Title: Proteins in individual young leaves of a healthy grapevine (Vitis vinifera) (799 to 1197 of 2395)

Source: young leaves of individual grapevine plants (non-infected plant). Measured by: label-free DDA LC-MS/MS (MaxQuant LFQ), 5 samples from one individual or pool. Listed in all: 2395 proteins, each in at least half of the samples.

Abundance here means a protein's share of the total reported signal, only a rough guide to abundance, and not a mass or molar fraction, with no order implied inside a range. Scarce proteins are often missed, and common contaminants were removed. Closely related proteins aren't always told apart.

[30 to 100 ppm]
04A18_60 (Uncharacterized protein); accD (Acetyl-coenzyme A carboxylase carboxyl transferase subunit beta, chloroplastic); adk (Uncharacterized protein); atp8 (ATPase subunit 8); CHI (Chalcone-flavonone isomerase family protein); COX5b.1 (Cytochrome c oxidase subunit 5b-2, mitochondrial); GSVIVT00014605001 (Major facilitator superfamily (MFS) profile domain-containing protein); GT3 (Glycosyltransferase); HT8 (Hexose transporter); METK2 (S-adenosylmethionine synthase 2); METK4 (S-adenosylmethionine synthase 4); nad7 (NADH dehydrogenase subunit 7); ndhA (NAD(P)H-quinone oxidoreductase subunit 1, chloroplastic); ndhF (NAD(P)H-quinone oxidoreductase subunit 5, chloroplastic); ndhJ (NAD(P)H-quinone oxidoreductase subunit J, chloroplastic).
OPR3 (12-oxophytodienoate reductase 3 protein); PFK (ATP-dependent 6-phosphofructokinase); PFP-BETA (Pyrophosphate--fructose 6-phosphate 1-phosphotransferase subunit beta); PURA (Adenylosuccinate synthetase, chloroplastic); pVvSPDS (spermidine synthase); Q6YH15 (3-phosphoshikimate 1-carboxyvinyltransferase); rpl14 (Large ribosomal subunit protein uL14c); rps11 (Small ribosomal subunit protein uS11c); rps3 (Small ribosomal subunit protein uS3c); rps4 (Small ribosomal subunit protein uS4c); Trxh4 (Thioredoxin); VITISV_000871 (Acyl-coenzyme A oxidase); VITISV_002812 (Histone H2A); VITISV_003816 (60S acidic ribosomal protein P2B); VITISV_004513 (Coatomer subunit beta).
VITISV_005691 (Prohibitin); VITISV_006537 (DUF7148 domain-containing protein); VITISV_007037 (40S ribosomal protein S15a); VITISV_007348 (fructose-bisphosphatase); VITISV_008125 (Selenoprotein H); VITISV_009897 (4-hydroxy-4-methyl-2-oxoglutarate aldolase); VITISV_012293 (Kinesin motor domain-containing protein); VITISV_012919 (FAS1 domain-containing protein); VITISV_013162 (Patellin-3); VITISV_014431 (Ras-related protein RHN1); VITISV_018410 (Elongation factor 1-alpha); VITISV_020008 (Protein CHUP1, chloroplastic); VITISV_020300 (UDP-glucose 6-dehydrogenase); VITISV_021647 (Serpin domain-containing protein); VITISV_021756 (PCI domain-containing protein).
VITISV_023381 (Uncharacterized protein); VITISV_024563 (Sucrose synthase); VITISV_025505 (NADP-dependent oxidoreductase domain-containing protein); VITISV_026281 (Magnesium transporter MRS2-11, chloroplastic); VITISV_026634 (Reactive Intermediate Deaminase A, chloroplastic); VITISV_028305 (Translocase of chloroplast); VITISV_029502 (proline--tRNA ligase); VITISV_029752 (O-fucosyltransferase family protein); VITISV_031633 (Ycf54-like protein); VITISV_033286 (WIT1/2 N-terminal helical bundle domain-containing protein); VITISV_033718 (Peptidase M20 dimerisation domain-containing protein); VITISV_035042 (Heme-binding protein 2); VITISV_037711 (glycerol kinase); VITISV_038780 (PROP1-like PPR domain-containing protein); VITISV_040144 (Lipoyl-binding domain-containing protein).
VITISV_041107 (Stress-response A/B barrel domain-containing protein); VIT_00s0229g00020 (asparagine--tRNA ligase); VIT_00s0250g00020 (Dual specificity protein phosphatase 4); VIT_00s0259g00120 (Oligopeptide transporter 3); VIT_00s0260g00060 (Peptidylprolyl isomerase); VIT_00s0265g00010 (2-carboxy-D-arabinitol-1-phosphatase); VIT_00s0373g00040 (malate dehydrogenase); VIT_00s0551g00010 (3-isopropylmalate dehydratase); VIT_00s0551g00020 (Ribosomal protein L15); VIT_00s0620g00020 (Hyaluronan/mRNA-binding protein domain-containing protein); VIT_00s0670g00010 (T-complex protein 1 subunit eta); VIT_00s0880g00020 (Eukaryotic translation initiation factor 3 subunit D); VIT_00s2579g00010 (Phosphoserine aminotransferase); VIT_01s0010g02280 (Protein HHL1, chloroplastic); VIT_01s0010g03660 (Uncharacterized protein).
VIT_01s0011g00930 (Peptidylprolyl isomerase); VIT_01s0011g01460 (MGS-like domain-containing protein); VIT_01s0011g01730 (Protein phloem 2-like A9); VIT_01s0011g01800 (Inositol-1-monophosphatase); VIT_01s0011g03380 (Dihydrolipoamide acetyltransferase component of pyruvate dehydrogenase complex); VIT_01s0011g03410 (Ubiquitin receptor RAD23); VIT_01s0011g03590 (Large ribosomal subunit protein uL15/eL18 domain-containing protein); VIT_01s0011g04490 (ATP synthase subunit beta); VIT_01s0011g04670 (ABC transporter G family member 7); VIT_01s0011g05230 (C2 domain-containing protein); VIT_01s0026g00570 (Bet v I/Major latex protein domain-containing protein); VIT_01s0026g02410 (60S ribosomal protein L34); VIT_01s0026g02650 (K Homology domain-containing protein); VIT_01s0127g00590 (protein-disulfide reductase); VIT_01s0150g00160 (Cytochrome b-c1 complex subunit Rieske, mitochondrial).
VIT_01s0150g00620 (Gut esterase 1); VIT_01s0244g00030 (Acyl carrier protein); VIT_02s0012g01330 (Arf-GAP domain-containing protein); VIT_02s0025g01410 (Long-chain-fatty-acid--CoA ligase); VIT_02s0025g01580 (UDP-glucose 4-epimerase); VIT_02s0025g02780 (60S acidic ribosomal protein P1); VIT_02s0025g02890 (Large ribosomal subunit protein uL11c); VIT_02s0025g03530 (Glutamate--cysteine ligase, chloroplastic); VIT_02s0025g03970 (30S ribosomal protein S1); VIT_02s0025g04580 (3-hydroxy-3-methylglutaryl coenzyme A synthase); VIT_02s0033g00870 (Bifunctional nitrilase/nitrile hydratase NIT4B); VIT_02s0087g00400 (Pectin acetylesterase); VIT_03s0017g00640 (Dicarboxylate transporter 2.1, chloroplastic); VIT_03s0038g00740 (Epimerase family protein SDR39U1-like, chloroplastic); VIT_03s0038g01820 (Translocon-associated protein subunit alpha).
VIT_03s0038g02000 (Amidase domain-containing protein); VIT_03s0038g03050 (F-box domain-containing protein); VIT_03s0038g04040 (N-acyl-aliphatic-L-amino acid amidohydrolase); VIT_03s0063g00130 (40S ribosomal protein S16); VIT_03s0063g02500 (Adenylyl cyclase-associated protein); VIT_03s0091g00080 (S-methyl-5-thioribose kinase); VIT_03s0097g00510 (Oligopeptide transporter 4); VIT_03s0132g00200 (methylmalonate-semialdehyde dehydrogenase (CoA acylating)); VIT_03s0180g00010 (Cysteine protease); VIT_04s0008g00450 (Uncharacterized protein); VIT_04s0008g00490 (Profilin); VIT_04s0008g00770 (Serine hydroxymethyltransferase); VIT_04s0008g01410 (RanBD1 domain-containing protein); VIT_04s0008g03050 (acetylglutamate kinase); VIT_04s0008g03620 (ER membrane protein complex subunit 1).
VIT_04s0008g04690 (AAA+ ATPase domain-containing protein); VIT_04s0008g05810 (NADP-dependent glyceraldehyde-3-phosphate dehydrogenase); VIT_04s0008g06870 (Putative steroid-binding protein 3); VIT_04s0008g07110 (Peptidase A1 domain-containing protein); VIT_04s0008g07400 (NAD(P)-binding domain-containing protein); VIT_04s0023g00830 (Calreticulin); VIT_04s0023g02050 (inorganic diphosphatase); VIT_04s0023g03820 (3-dehydroquinate synthase, chloroplastic); VIT_04s0044g01140 (RRM domain-containing protein); VIT_04s0044g01510 (Histone deacetylase); VIT_04s0079g00800 (DJ-1/PfpI domain-containing protein); VIT_05s0020g00720 (non-specific serine/threonine protein kinase); VIT_05s0020g01140 (Large ribosomal subunit protein uL18c); VIT_05s0020g01550 (isoleucine--tRNA ligase); VIT_05s0020g01840 (Divinyl chlorophyllide a 8-vinyl-reductase, chloroplastic).
VIT_05s0020g04900 (Ureidoglycolate hydrolase); VIT_05s0049g00180 (Delta(3)-Delta(2)-enoyl-CoA isomerase); VIT_05s0049g01310 (Large ribosomal subunit protein eL14 domain-containing protein); VIT_05s0051g00440 (GDT1 family protein); VIT_05s0051g00650 (Probable voltage-gated potassium channel subunit beta); VIT_05s0051g00830 (dihydroxy-acid dehydratase); VIT_05s0062g00830 (S1 motif domain-containing protein); VIT_05s0062g01160 (Pectinesterase); VIT_05s0077g00030 (Ammonium transporter); VIT_05s0077g00550 (Beta-glucosidase-like SFR2, chloroplastic); VIT_05s0077g01430 (Importin subunit alpha); VIT_05s0077g01940 (Acyl-CoA dehydrogenase IBR3); VIT_05s0094g00990 (Glycosyltransferase); VIT_05s0094g01130 (Enoyl reductase (ER) domain-containing protein); VIT_05s0094g01380 (Uncharacterized protein).
VIT_05s0124g00360 (non-specific protein-tyrosine kinase); VIT_05s0124g00390 (Pyruvate carboxyltransferase domain-containing protein); VIT_05s0124g00400 (2-isopropylmalate synthase); VIT_06s0004g03000 (glutaminase); VIT_06s0004g03360 (Carbamoyl phosphate synthase arginine-specific large chain, chloroplastic); VIT_06s0004g04340 (RRM domain-containing protein); VIT_06s0004g04930 (Oxysterol-binding protein-related protein 3C); VIT_06s0004g06170 (Thylakoid soluble phosphoprotein TSP9); VIT_06s0004g06390 (Glycosyltransferase); VIT_06s0004g06760 (NADH:ubiquinone reductase (non-electrogenic)); VIT_06s0004g06870 (ERBB-3 BINDING PROTEIN 1); VIT_06s0004g07150 (40S ribosomal protein S4); VIT_06s0004g07380 (Malonyl-CoA:ACP transacylase (MAT) domain-containing protein); VIT_06s0004g08260 (Uncharacterized protein); VIT_06s0009g00850 (Strictosidine synthase conserved region domain-containing protein).
VIT_06s0009g01130 (Molybdopterin biosynthesis protein CNX1); VIT_06s0009g02230 (Cysteine proteinase inhibitor); VIT_06s0009g02300 (cysteine desulfurase); VIT_06s0061g00120 (Glucan endo-1,3-beta-glucosidase); VIT_06s0061g00410 (ABC transporter domain-containing protein); VIT_06s0061g01120 (UDP-glucuronate decarboxylase); VIT_07s0005g00070 (Uncharacterized protein); VIT_07s0005g00390 (Beta-glucosidase 11); VIT_07s0005g00700 (soluble epoxide hydrolase); VIT_07s0005g00840 (Ribosomal protein L19); VIT_07s0005g01470 (Calcium-dependent phosphotriesterase superfamily protein); VIT_07s0005g01820 (NIF system FeS cluster assembly NifU C-terminal domain-containing protein); VIT_07s0005g02620 (proline--tRNA ligase); VIT_07s0005g04600 (Alcohol dehydrogenase class-III); VIT_07s0005g04750 (Succinate dehydrogenase subunit 6, mitochondrial).
VIT_07s0005g05160 (AAA+ ATPase domain-containing protein); VIT_07s0005g06290 (Cytochrome b5 heme-binding domain-containing protein); VIT_07s0031g02690 (demethylphylloquinone reductase); VIT_07s0129g00180 (Calcium-transporting ATPase); VIT_07s0129g00310 (Formamidase); VIT_07s0151g00690 (Proteasome subunit beta); VIT_07s0151g00860 (AB hydrolase-1 domain-containing protein); VIT_07s0151g00870 (PHD-type domain-containing protein); VIT_07s0151g01110 (Ribosome-recycling factor, chloroplastic); VIT_07s0191g00090 (14-3-3 domain-containing protein); VIT_08s0007g00130 (Heat shock cognate 70 kDa protein); VIT_08s0007g01040 (NADP-dependent oxidoreductase domain-containing protein); VIT_08s0007g01100 (uracil phosphoribosyltransferase); VIT_08s0007g01430 (Universal stress protein PHOS32); VIT_08s0007g01670 (60S ribosomal protein L35a-1).
VIT_08s0007g01980 (MPN domain-containing protein); VIT_08s0007g02580 (UBC core domain-containing protein); VIT_08s0007g03130 (Small nuclear ribonucleoprotein G); VIT_08s0007g03300 (Iron-sulfur cluster biosynthesis family protein); VIT_08s0007g03620 (60S acidic ribosomal protein P2B); VIT_08s0007g06200 (Rhodanese domain-containing protein); VIT_08s0007g07260 (Tubulin alpha chain); VIT_08s0007g07280 (Superoxide dismutase); VIT_08s0032g00890 (Fibronectin type III-like domain-containing protein); VIT_08s0032g01020 (MD-2-related lipid-recognition domain-containing protein); VIT_08s0040g00670 (4-alpha-glucanotransferase); VIT_08s0040g02330 (Elongation factor 1-alpha); VIT_08s0040g02420 (40S ribosomal protein S23); VIT_08s0040g03130 (Type II peroxiredoxin 2); VIT_08s0040g03300 (Histone H2A).
VIT_08s0058g00140 (Ammonium transporter); VIT_08s0217g00020 (ERBB-3 BINDING PROTEIN 1); VIT_09s0002g00170 (AAA+ ATPase domain-containing protein); VIT_09s0002g03250 (Profilin); VIT_09s0002g05200 (D-glycerate 3-kinase, chloroplastic); VIT_09s0002g05250 (Aminotransferase class I/classII large domain-containing protein); VIT_09s0002g06660 (RNA helicase); VIT_09s0002g08670 (acetylornithine transaminase); VIT_09s0054g01770 (Protein HIGH CHLOROPHYLL FLUORESCENCE PHENOTYPE 173, chloroplastic); VIT_09s0070g00050 (40S ribosomal protein S12); VIT_09s0096g00090 (Heat shock 70 kDa protein 17); VIT_10s0003g01240 (14-3-3 domain-containing protein); VIT_10s0003g02650 (60S ribosomal protein L32-1); VIT_10s0003g03860 (K Homology domain-containing protein); VIT_10s0003g04390 (ABC-type xenobiotic transporter).
VIT_10s0003g05020 (Obg-like ATPase 1); VIT_10s0042g00140 (Dihydroorotate dehydrogenase (quinone), mitochondrial); VIT_10s0071g01060 (Pyruvate kinase); VIT_10s0116g00560 (Tyrosinase copper-binding domain-containing protein); VIT_11s0016g00020 (Eukaryotic translation initiation factor 5A); VIT_11s0016g00170 (SEC7 domain-containing protein); VIT_11s0016g00290 (Pectinesterase); VIT_11s0016g02990 (arginine--tRNA ligase); VIT_11s0016g03690 (Uncharacterized protein); VIT_11s0016g04570 (Putative inactive receptor kinase); VIT_11s0016g04970 (NADH-cytochrome b5 reductase); VIT_11s0037g00340 (Homoserine kinase); VIT_11s0052g00040 (L-dopachrome isomerase); VIT_11s0052g01710 (Xylose isomerase); VIT_11s0103g00120 (phenylalanine--tRNA ligase).
VIT_11s0118g00200 (Sucrose-phosphate synthase); VIT_12s0028g00260 (phosphoribosylamine--glycine ligase); VIT_12s0028g01390 (SHSP domain-containing protein); VIT_12s0028g03780 (Riboflavin synthase); VIT_12s0034g01210 (Plastid lipid-associated protein/fibrillin conserved domain-containing protein); VIT_12s0035g00280 (Transmembrane 9 superfamily member); VIT_12s0035g01140 (Uncharacterized protein); VIT_12s0035g01840 (Cullin-associated NEDD8-dissociated protein 1); VIT_12s0035g01950 (2-C-methyl-D-erythritol 4-phosphate cytidylyltransferase, chloroplastic); VIT_12s0057g00010 (Diacylglycerol kinase); VIT_12s0057g00400 (threonine--tRNA ligase); VIT_12s0057g00940 (Glucose-6-phosphate 1-dehydrogenase); VIT_12s0057g01270 (AMP-dependent synthetase/ligase domain-containing protein); VIT_12s0057g01470 (Ras-related protein RABB1c); VIT_12s0059g00230 (AB hydrolase-1 domain-containing protein).
VIT_12s0059g00610 (NEDD8-activating enzyme E1 regulatory subunit); VIT_12s0059g00710 (Membrane metalloprotease ARASP, chloroplastic); VIT_12s0059g01560 (protein disulfide-isomerase); VIT_12s0059g02150 (Aconitate hydratase); VIT_13s0019g00090 (DUF674 domain-containing protein); VIT_13s0019g00840 (UDP-glucuronate decarboxylase); VIT_13s0019g01010 (Xanthoxin dehydrogenase); VIT_13s0019g02070 (phosphoribosylformylglycinamidine synthase); VIT_13s0019g04190 (Chorismate synthase); VIT_13s0019g04410 (Dolichyl-diphosphooligosaccharide--protein glycosyltransferase subunit 1); VIT_13s0047g01050 (valine--tRNA ligase); VIT_13s0064g01390 (60S ribosomal protein L6); VIT_13s0067g00550 (Clathrin light chain); VIT_13s0067g01290 (Clathrin heavy chain); VIT_13s0067g01840 (Ferritin).
VIT_13s0067g03000 (beta-galactosidase); VIT_13s0073g00120 (40S ribosomal protein S17); VIT_13s0073g00250 (Uricase); VIT_13s0073g00560 (DnaJ protein-like); VIT_13s0106g00350 (GDSL esterase/lipase); VIT_14s0006g01410 (fructokinase); VIT_14s0006g01990 (W2 domain-containing protein); VIT_14s0006g03200 (T-complex protein 1 subunit zeta 1); VIT_14s0030g01740 (Zeta-carotene desaturase); VIT_14s0030g02020 (NADP-dependent oxidoreductase domain-containing protein); VIT_14s0060g01230 (Lon protease homolog, mitochondrial); VIT_14s0060g02310 (Large ribosomal subunit protein eL22); VIT_14s0066g00050 (Protein SIEVE ELEMENT OCCLUSION B); VIT_14s0066g00060 (Protein SIEVE ELEMENT OCCLUSION B); VIT_14s0066g00120 (Protein SIEVE ELEMENT OCCLUSION B).
VIT_14s0066g01100 (monodehydroascorbate reductase (NADH)); VIT_14s0066g01340 (Single-stranded DNA binding protein Ssb-like OB fold domain-containing protein); VIT_14s0066g02380 (Protein transport protein SEC13-like B); VIT_14s0068g00720 (Ribonuclease); VIT_14s0068g01260 (Mitochondrial phosphate carrier protein 3, mitochondrial); VIT_14s0068g02070 (Peptidase M48 domain-containing protein); VIT_14s0081g00440 (K Homology domain-containing protein); VIT_14s0083g00110 (allene-oxide cyclase); VIT_14s0108g00440 (Tubulin alpha chain); VIT_14s0108g00590 (AAA+ ATPase domain-containing protein); VIT_14s0108g00870 (malate dehydrogenase); VIT_14s0128g00370 (serine--tRNA ligase); VIT_14s0171g00310 (Histone-lysine N-methyltransferase setd3); VIT_15s0021g00480 (Dynamin-related protein 1E); VIT_15s0021g02050 (Phosphoglycerate mutase-like protein 1).
VIT_15s0046g01780 (Large ribosomal subunit protein uL5c); VIT_15s0046g02270 (Uncharacterized protein); VIT_15s0046g02300 (Cysteine synthase); VIT_15s0046g02330 (Ribosomal RNA small subunit methyltransferase G); VIT_15s0046g02910 (50S ribosomal protein L21, chloroplastic); VIT_15s0048g00350 (3-phosphoshikimate 1-carboxyvinyltransferase); VIT_15s0048g00670 (Small ribosomal subunit protein uS15 N-terminal domain-containing protein); VIT_15s0048g01410 (Synaptotagmin-5); VIT_15s0048g02080 (SRP54-type proteins GTP-binding domain-containing protein); VIT_15s0048g02560 (RRM domain-containing protein); VIT_16s0013g00520 (GTP-binding protein YPTM2); VIT_16s0022g00640 (BAG family molecular chaperone regulator 7); VIT_16s0022g02170 (alpha-L-fucosidase); VIT_16s0039g00700 (Maltose excess protein 1-like, chloroplastic); VIT_16s0039g01030 (Probable glucan 1,3-alpha-glucosidase).
VIT_16s0098g00610 (SAM domain-containing protein); VIT_16s0098g00830 (NAC-A/B domain-containing protein); VIT_16s0098g00850 (Caffeic acid 3-O-methyltransferase); VIT_16s0098g01280 (Rhodanese domain-containing protein); VIT_16s0098g01650 (protein-serine/threonine phosphatase); VIT_16s0100g00290 (L-idonate 5-dehydrogenase); VIT_16s0100g01280 (Cytochrome b5 heme-binding domain-containing protein); VIT_17s0000g00110 (Rubredoxin-like domain-containing protein); VIT_17s0000g01690 (argininosuccinate synthase); VIT_17s0000g01840 (3-oxoacyl-[acyl-carrier-protein] reductase); VIT_17s0000g02400 (Amidase domain-containing protein); VIT_17s0000g02860 (Tr-type G domain-containing protein); VIT_17s0000g04690 (DNA-directed RNA polymerase); VIT_17s0000g05800 (Aldehyde dehydrogenase domain-containing protein); VIT_17s0000g07330 (RRM domain-containing protein).
VIT_17s0000g07610 (NADH-ubiquinone reductase complex 1 MLRQ subunit); VIT_17s0000g07640 (Uncharacterized protein); VIT_17s0000g08170 (T-complex protein 1 subunit gamma); VIT_17s0000g08410 (Peroxisomal membrane protein PEX14); VIT_17s0000g09690 (Protein-L-isoaspartate O-methyltransferase); VIT_17s0000g09780 (peptide-methionine (S)-S-oxide reductase); VIT_17s0000g10250 (26S proteasome regulatory subunit RPN7); VIT_18s0001g00360 (Phosphoprotein ECPP44); VIT_18s0001g00510 (Prolyl endopeptidase); VIT_18s0001g03660 (ACT domain-containing protein); VIT_18s0001g06250 (Phospho-2-dehydro-3-deoxyheptonate aldolase); VIT_18s0001g07960 (Serine hydroxymethyltransferase); VIT_18s0001g09420 (PRISE-like Rossmann-fold domain-containing protein); VIT_18s0001g10170 (Polyadenylate-binding protein); VIT_18s0001g12370 (Glucose-6-phosphate isomerase).
VIT_18s0001g12780 (ornithine carbamoyltransferase); VIT_18s0001g14360 (Tubulin beta chain); VIT_18s0041g00350 (Carboxymethylenebutenolidase homolog); VIT_18s0072g00120 (Light-harvesting complex-like protein OHP2, chloroplastic); VIT_18s0072g01000 (Dihydrolipoamide acetyltransferase component of pyruvate dehydrogenase complex); VIT_18s0122g00160 (Stromal processing peptidase, chloroplastic); VIT_18s0122g00630 (NAD-dependent epimerase/dehydratase domain-containing protein); VIT_18s0122g00830 (C2 NT-type domain-containing protein); VIT_18s0122g00890 (Dolichyl-diphosphooligosaccharide--protein glycosyltransferase subunit 1); VIT_19s0014g00290 (UDP-glucose 4,6-dehydratase); VIT_19s0014g00400 (Large ribosomal subunit protein uL13c); VIT_19s0014g01330 (Uroporphyrinogen decarboxylase); VIT_19s0014g01390 (phosphoenolpyruvate carboxylase); VIT_19s0014g01520 (DJ-1/PfpI domain-containing protein); VIT_19s0014g02750 (Vesicle-fusing ATPase).
VIT_19s0014g04970 (KOW domain-containing protein); VIT_19s0014g05020 (Histone H2A); VIT_19s0015g01270 (Proteasome activator subunit 4); VIT_19s0027g00500 (Obg-like ATPase 1); VIT_19s0027g00780 (NADH dehydrogenase [ubiquinone] flavoprotein 1, mitochondrial); VIT_19s0085g00260 (Sulfurtransferase); VIT_19s0085g00500 (2,4-dienoyl-CoA reductase [(3E)-enoyl-CoA-producing]); VIT_19s0090g01760 (NADH-ubiquinone oxidoreductase 21kDa subunit N-terminal domain-containing protein); WSK_1030 (UspA domain-containing protein); ycf4 (Photosystem I assembly protein Ycf4).

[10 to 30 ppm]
Rps5 (Uncharacterized protein); VITISV_002057 (phosphoribosylformylglycinamidine cyclo-ligase); VITISV_018906 (Glycine-rich protein 2); VITISV_023376 (HMG box domain-containing protein); VIT_00s1506g00010 (Ras-related protein RABB1c); VIT_01s0011g05360 (HMG-Y-related protein A); VIT_04s0008g06720 (protein-serine/threonine phosphatase); VIT_04s0023g00600 (Isopentenyl diphosphate isomerase II(IPI2)); VIT_04s0023g02450 (Cysteine protease RD19A); VIT_05s0029g01200 (methionine--tRNA ligase); VIT_06s0004g08220 (26S proteasome regulatory subunit 6B homolog); VIT_07s0005g00690 (Large ribosomal subunit protein uL15/eL18 domain-containing protein); VIT_07s0031g01190 (MICOS complex subunit MIC60); VIT_07s0031g01330 (alanine--glyoxylate transaminase); VIT_09s0002g02330 (Uncharacterized protein); VIT_09s0002g06980 (PIFI-like Ig-like domain-containing protein); VIT_09s0002g07210 (Chaperone protein DnaJ); VIT_09s0002g08480 (Probable quinone oxidoreductase); VIT_11s0016g04250 (Fe-S cluster assembly factor HCF101, chloroplastic); VIT_11s0052g00290 (60S ribosomal protein L7-4); VIT_11s0118g00720 (SNU114 homolog); VIT_12s0028g00350 (T-complex protein 1 subunit epsilon); VIT_12s0035g00760 (ATP phosphoribosyltransferase); VIT_12s0035g01780 (NADPH-dependent pterin aldehyde reductase).
VIT_16s0050g00080 (Remorin); VIT_17s0000g01640 (Myb-like domain-containing protein); VIT_18s0001g03080 (LysM domain-containing protein); VIT_18s0089g01240 (CLP protease regulatory subunit CLPX3, mitochondrial); VIT_18s0089g01390 (Ycf3-interacting protein 1, chloroplastic).